phaP2 (Phasin), Cupriavidus necator

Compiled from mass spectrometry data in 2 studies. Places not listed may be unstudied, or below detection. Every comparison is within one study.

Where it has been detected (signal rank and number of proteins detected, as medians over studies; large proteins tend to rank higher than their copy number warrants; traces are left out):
- cultured cells; no. 720 of 3100 (2 studies, 700 to 740)

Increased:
- Cupriavidus necator H16 cells from substrate-limited chemostats | dilution rate 0.25 per h vs 0.05 per h, both fructose-limited | 2.8× (n=4)
- Cupriavidus necator H16 cells from substrate-limited chemostats | dilution rate 0.25 per h vs 0.05 per h, both formate-limited | 4.4× (n=4)

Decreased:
- Cupriavidus necator H16 strain 2071 autotrophic cultures | 5% CO2 vs 0.05% CO2 | 1.7× (n=3)